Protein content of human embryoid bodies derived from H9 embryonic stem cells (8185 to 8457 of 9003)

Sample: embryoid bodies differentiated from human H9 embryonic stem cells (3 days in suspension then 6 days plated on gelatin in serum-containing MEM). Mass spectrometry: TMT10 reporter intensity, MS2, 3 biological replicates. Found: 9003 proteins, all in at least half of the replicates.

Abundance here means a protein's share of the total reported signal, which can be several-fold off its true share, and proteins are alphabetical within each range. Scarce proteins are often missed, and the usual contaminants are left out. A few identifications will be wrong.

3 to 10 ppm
gene	protein name
ABCC10	ATP-binding cassette sub-family C member 10
ABCD4	Lysosomal cobalamin transporter ABCD4
ABLIM3	Actin-binding LIM protein 3
ADAMTS16	A disintegrin and metalloproteinase with thrombospondin motifs 16
ADAMTS4	A disintegrin and metalloproteinase with thrombospondin motifs 4
ADAT2	tRNA-specific adenosine deaminase 2
ADPRH	ADP-ribosylhydrolase ARH1
AEN	Apoptosis-enhancing nuclease
AJUBA	LIM domain-containing protein ajuba
ANKRD12	Ankyrin repeat domain-containing protein 12
AP4M1	AP-4 complex subunit mu-1
ARHGAP22	Rho GTPase-activating protein 22
ARHGEF19	Rho guanine nucleotide exchange factor 19
ARHGEF6	Rho guanine nucleotide exchange factor 6
ARHGEF9	Rho guanine nucleotide exchange factor 9
ARID5B	AT-rich interactive domain-containing protein 5B
ARSG	Arylsulfatase G
ASB1	Ankyrin repeat and SOCS box protein 1
ASXL2	Putative Polycomb group protein ASXL2
BAHD1	Bromo adjacent homology domain-containing 1 protein
BCL2L11	Bcl-2-like protein 11
BCLAF3	BCLAF1 and THRAP3 family member 3
BTBD1	BTB/POZ domain-containing protein 1
BTD	Biotinidase
BTN2A1	Butyrophilin subfamily 2 member A1
C1orf21	Uncharacterized protein C1orf21
C1orf226	Uncharacterized protein C1orf226
C6orf47	Uncharacterized protein C6orf47
C8orf82	UPF0598 protein C8orf82
CASP9	Caspase-9
CAV2	Caveolin-2
CCBE1	Collagen and calcium-binding EGF domain-containing protein 1
CCDC106	Coiled-coil domain-containing protein 106
CCKBR	Gastrin/cholecystokinin type B receptor
CCNI	Cyclin-I
CELSR3	Cadherin EGF LAG seven-pass G-type receptor 3
CENPN	Centromere protein N
CENPVL3/CENPVL2/CENPVL1	Centromere protein V-like protein 3
CEP120	Centrosomal protein of 120 kDa
CHRDL1	Chordin-like protein 1
CHST10	Carbohydrate sulfotransferase 10
CILP	Cartilage intermediate layer protein 1
CLCN5	H(+)/Cl(-) exchange transporter 5
CLEC18C/CLEC18A/CLEC18B	C-type lectin domain family 18 member C
CLK1	Dual specificity protein kinase CLK1
CLTCL1	Clathrin heavy chain 2
CNRIP1	CB1 cannabinoid receptor-interacting protein 1
CNTNAP3/CNTNAP3B	Contactin-associated protein-like 3
CREB3L4	Cyclic AMP-responsive element-binding protein 3-like protein 4
CRLS1	Cardiolipin synthase (CMP-forming)
CRPPA	D-ribitol-5-phosphate cytidylyltransferase
CUEDC1	CUE domain-containing protein 1
CUZD1	CUB and zona pellucida-like domain-containing protein 1
DBNDD1	Dysbindin domain-containing protein 1
DCAF12L1	DDB1- and CUL4-associated factor 12-like protein 1
DHRS3	Short-chain dehydrogenase/reductase 3
DNAAF9	Dynein axonemal assembly factor 9
DNAJC18	DnaJ homolog subfamily C member 18
DUSP16	Dual specificity protein phosphatase 16
ELAPOR2	Endosome/lysosome-associated apoptosis and autophagy regulator family member 2
ELL2	RNA polymerase II elongation factor ELL2
EMB	Embigin
ENTPD6	Ectonucleoside triphosphate diphosphohydrolase 6
ERVMER34-1	Endogenous retroviral envelope protein HEMO
ETS1	Protein C-ets-1
ETV6	Transcription factor ETV6
FAAH	Fatty-acid amide hydrolase 1
FAIM	Fas apoptotic inhibitory molecule 1
FAM111A	Serine protease FAM111A
FAR2	Fatty acyl-CoA reductase 2
FASTKD1	FAST kinase domain-containing protein 1, mitochondrial
FCSK	L-fucose kinase
FRMD8	FERM domain-containing protein 8
FZD6	Frizzled-6
GAS2L1	GAS2-like protein 1
GAS2L3	GAS2-like protein 3
GLCE	D-glucuronyl C5-epimerase
GMPR	GMP reductase 1
GPN3	GPN-loop GTPase 3
GPSM2	G-protein-signaling modulator 2
HCLS1	Hematopoietic lineage cell-specific protein
HDAC10	Polyamine deacetylase HDAC10
HECW1	E3 ubiquitin-protein ligase HECW1
HGSNAT	Heparan-alpha-glucosaminide N-acetyltransferase
HIF1A	Hypoxia-inducible factor 1-alpha
HPD	4-hydroxyphenylpyruvate dioxygenase
HSCB	Iron-sulfur cluster co-chaperone protein HscB
HTRA3	Serine protease HTRA3
IGFBPL1	Insulin-like growth factor-binding protein-like 1
ING2	Inhibitor of growth protein 2
INO80D	INO80 complex subunit D
INPP1	Inositol polyphosphate 1-phosphatase
INPP4B	Inositol polyphosphate 4-phosphatase type II
IP6K2	Inositol hexakisphosphate kinase 2
IRF9	Interferon regulatory factor 9
JRK	Jerky protein homolog
KCTD1	BTB/POZ domain-containing protein KCTD1
KCTD6	BTB/POZ domain-containing protein KCTD6
KDM4C	Lysine-specific demethylase 4C
KIF17	Kinesin-like protein KIF17
KPTN	KICSTOR complex protein kaptin
LAMA2	Laminin subunit alpha-2
LIN37	Protein lin-37 homolog
LPAR1	Lysophosphatidic acid receptor 1
LRRC20	Leucine-rich repeat-containing protein 20
LRRC8B	Volume-regulated anion channel subunit LRRC8B
MAMDC2	MAM domain-containing protein 2
MAN1C1	Mannosyl-oligosaccharide 1,2-alpha-mannosidase IC
MAP6	Microtubule-associated protein 6
MAPK6	Mitogen-activated protein kinase 6
MARCHF7	E3 ubiquitin-protein ligase MARCHF7
MBTPS2	Membrane-bound transcription factor site-2 protease
MED12L	Mediator of RNA polymerase II transcription subunit 12-like protein
MEGF6	Multiple epidermal growth factor-like domains protein 6
MKNK2	MAP kinase-interacting serine/threonine-protein kinase 2
MLLT3	Protein AF-9
MOCOS	Molybdenum cofactor sulfurase
MRPL34	Large ribosomal subunit protein bL34m
MSANTD4	Myb/SANT-like DNA-binding domain-containing protein 4
MTFR2	Mitochondrial fission regulator 2
MTRF1	Peptide chain release factor 1, mitochondrial
NEFL	Neurofilament light polypeptide
NFIX	Nuclear factor 1 X-type
NFKBIE	NF-kappa-B inhibitor epsilon
NHSL2	NHS-like protein 2
NOCT	Nocturnin
NR2F1	COUP transcription factor 1
ODAD4	Outer dynein arm-docking complex subunit 4
OGFRL1	Opioid growth factor receptor-like protein 1
OPHN1	Oligophrenin-1
ORMDL3	ORM1-like protein 3
PARP12	Protein mono-ADP-ribosyltransferase PARP12
PARP16	Protein mono-ADP-ribosyltransferase PARP16
PAX2	Paired box protein Pax-2
PEX12	Peroxisome assembly protein 12
PGLYRP2	N-acetylmuramoyl-L-alanine amidase
PIGB	GPI alpha-1,2-mannosyltransferase 3
PKIA	cAMP-dependent protein kinase inhibitor alpha
PKIG	cAMP-dependent protein kinase inhibitor gamma
PLEK2	Pleckstrin-2
PLPPR3	Phospholipid phosphatase-related protein type 3
PNMA8B	Paraneoplastic antigen-like protein 8B
PNPLA4	Patatin-like phospholipase domain-containing protein 4
PNPLA8	Calcium-independent phospholipase A2-gamma
POLQ	DNA polymerase theta
POLR1H	DNA-directed RNA polymerase I subunit RPA12
POM121	Nuclear envelope pore membrane protein POM 121
PPDPF	Pancreatic progenitor cell differentiation and proliferation factor
PPIC	Peptidyl-prolyl cis-trans isomerase C
PPTC7	Protein phosphatase PTC7 homolog
PRG4	Proteoglycan 4
PRICKLE1	Prickle-like protein 1
PRKCH	Protein kinase C eta type
PRR5-ARHGAP8	PRR5-ARHGAP8 readthrough
PRRX2	Paired mesoderm homeobox protein 2
PRSS12	Neurotrypsin
PSMB10	Proteasome subunit beta type-10
PSMB9	Proteasome subunit beta type-9
PTK2B	Protein-tyrosine kinase 2-beta
PTS	6-pyruvoyl tetrahydrobiopterin synthase
R3HDM2	R3H domain-containing protein 2
RAB40C/RAB40B	Ras-related protein Rab-40C
RARG	Retinoic acid receptor gamma
RASGRP2	RAS guanyl-releasing protein 2
RGS19	Regulator of G-protein signaling 19
RHOBTB3	Rho-related BTB domain-containing protein 3
RIMS4	Regulating synaptic membrane exocytosis protein 4
RNF146	E3 ubiquitin-protein ligase RNF146
RNF170	E3 ubiquitin-protein ligase RNF170
RNFT1	E3 ubiquitin-protein ligase RNFT1
RPP25L	Ribonuclease P protein subunit p25-like protein
RTL1	Retrotransposon-like protein 1
RTN4R	Reticulon-4 receptor
RWDD4	RWD domain-containing protein 4
S100PBP	S100P-binding protein
SCAND1	SCAN domain-containing protein 1
SCARB1	Scavenger receptor class B member 1
SCYL3	Protein-associating with the carboxyl-terminal domain of ezrin
SECISBP2L	Selenocysteine insertion sequence-binding protein 2-like
SERGEF	Secretion-regulating guanine nucleotide exchange factor
SERPINB7	Serpin B7
SFR1	Swi5-dependent recombination DNA repair protein 1 homolog
SFT2D2	Vesicle transport protein SFT2B
SGCE	Epsilon-sarcoglycan
SH2D5	SH2 domain-containing protein 5
SH3GL2	Endophilin-A1
SHF	Src homology 2 domain containing F
SIGLEC16/SIGLEC11	Sialic acid-binding Ig-like lectin 16
SIRT6	NAD-dependent protein deacylase sirtuin-6
SLC16A7	Monocarboxylate transporter 2
SLC1A4	Neutral amino acid transporter A
SLC25A21	Mitochondrial 2-oxodicarboxylate carrier
SLC25A51/SLC25A52	Mitochondrial nicotinamide adenine dinucleotide transporter SLC25A51
SLC4A8/SLC4A10	Electroneutral sodium bicarbonate exchanger 1
SLC6A9	Sodium- and chloride-dependent glycine transporter 1
SLC9A6	Sodium/hydrogen exchanger 6
SLCO4C1	Solute carrier organic anion transporter family member 4C1
SLX4IP	Protein SLX4IP
SNAPC5	snRNA-activating protein complex subunit 5
SNRNP35	U11/U12 small nuclear ribonucleoprotein 35 kDa protein
SNX25	Sorting nexin-25
SOCS2	Suppressor of cytokine signaling 2
SPIN4	Spindlin-4
SPOCK1	Testican-1
SPOP	Speckle-type POZ protein
SRXN1	Sulfiredoxin-1
SSX2IP	Afadin- and alpha-actinin-binding protein
STOX2	Storkhead-box protein 2
SUPT4H1	Transcription elongation factor SPT4
SYT2	Synaptotagmin-2
TATDN3	Deoxyribonuclease TATDN3
TBC1D8B	TBC1 domain family member 8B
TCEAL3/TCEAL6	Transcription elongation factor A protein-like 3
TEK	Angiopoietin-1 receptor
THEM4	Acyl-coenzyme A thioesterase THEM4
TK2	Thymidine kinase 2, mitochondrial
TM2D3	TM2 domain-containing protein 3
TMCO6	Transmembrane and coiled-coil domain-containing protein 6
TMEM102	Transmembrane protein 102
TMEM120B	Transmembrane protein 120B
TMEM260	Protein O-mannosyl-transferase TMEM260
TMOD1	Tropomodulin-1
TNFRSF12A	Tumor necrosis factor receptor superfamily member 12A
TNK2	Activated CDC42 kinase 1
TPD52	Tumor protein D52
TRAF4	TNF receptor-associated factor 4
TRAF5	TNF receptor-associated factor 5
TRIM41	E3 ubiquitin-protein ligase TRIM41
TRIM46	Tripartite motif-containing protein 46
TRPV2	Transient receptor potential cation channel subfamily V member 2
TTC14	Tetratricopeptide repeat protein 14
TTC39B	Tetratricopeptide repeat protein 39B
TTL	Tubulin--tyrosine ligase
TUBE1	Tubulin epsilon chain
TXNRD3	Thioredoxin reductase 3
UBL3	Ubiquitin-like protein 3
UMAD1	UBAP1-MVB12-associated (UMA)-domain containing protein 1
USP20	Ubiquitin carboxyl-terminal hydrolase 20
WDFY2	WD repeat and FYVE domain-containing protein 2
WDR83	WD repeat domain-containing protein 83
XPA	DNA repair protein complementing XP-A cells
YDJC	Carbohydrate deacetylase
YIPF5	Protein YIPF5
ZBED6	Zinc finger BED domain-containing protein 6
ZBTB17	Zinc finger and BTB domain-containing protein 17
ZBTB38	Zinc finger and BTB domain-containing protein 38
ZBTB9	Zinc finger and BTB domain-containing protein 9
ZDHHC7	Palmitoyltransferase ZDHHC7
ZFAND2B	AN1-type zinc finger protein 2B
ZHX1	Zinc fingers and homeoboxes protein 1
ZKSCAN4	Zinc finger protein with KRAB and SCAN domains 4
ZMIZ2	Zinc finger MIZ domain-containing protein 2
ZNF174	Zinc finger protein 174
ZNF205	Transcriptional repressor RHIT
ZNF268	Zinc finger protein 268
ZNF277	Zinc finger protein 277
ZNF33A	Zinc finger protein 33A
ZNF513	Zinc finger protein 513
ZNF518B	Zinc finger protein 518B
ZNF525	Zinc finger protein 525
ZNF552	Zinc finger protein 552
ZNF652	Zinc finger protein 652
ZNF783	Zinc finger protein 783
ZNF800	Zinc finger protein 800

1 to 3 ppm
gene	protein
DUS4L	tRNA-dihydrouridine(20a/20b) synthase [NAD(P)+]-like
HLA-B	HLA class I histocompatibility antigen, B alpha chain
KCNQ5	Potassium voltage-gated channel subfamily KQT member 5
NAGPA	N-acetylglucosamine-1-phosphodiester alpha-N-acetylglucosaminidase
RETREG2	Reticulophagy regulator 2
RNF135	E3 ubiquitin-protein ligase RNF135
SOCS6	Suppressor of cytokine signaling 6
STN1	CST complex subunit STN1
ZNF431	Zinc finger protein 431